**LOC100513601, Ig-like domain-containing protein in Sus scrofa**

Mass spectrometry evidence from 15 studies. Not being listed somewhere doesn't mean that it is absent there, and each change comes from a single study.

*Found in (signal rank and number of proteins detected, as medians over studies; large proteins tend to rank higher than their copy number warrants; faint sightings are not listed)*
- glomerulus  #30 of 1400 (1 study)
- breast  #38 of 2200 (1 study)
- lung  #57 of 4600 (1 study)
- endometrium  #130 of 5100 (1 study)
- lung  #230 of 6100 (1 study)
- ileal contents  #130 of 270 (1 study)
- liver  #1100 of 5600 (1 study)
- IPEC-J2 cells  #800 of 2000 (1 study)
- kidney  #1300 of 3300 (1 study)
- lung upper lobe  #1300 of 2900 (1 study)
- skeletal muscle  #1300 of 3000 (1 study)
- IPEC-J2 cells (Sus scrofa with Salmonella enterica)  #1100 of 2100 (1 study)
- lung lower lobe  #1400 of 3200 (1 study)
- pituitary gland  #2300 of 6400 (1 study)
- pancreas  #2300 of 6000 (1 study)

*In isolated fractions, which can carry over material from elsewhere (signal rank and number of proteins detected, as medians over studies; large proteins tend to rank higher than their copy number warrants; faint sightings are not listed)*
- liver, microsomes  #200 of 1600 (1 study)
- gastric parietal cells, tubulovesicles  #510 of 2400 (1 study)
- gastric parietal cells, stimulation-associated vesicles  #540 of 2400 (1 study)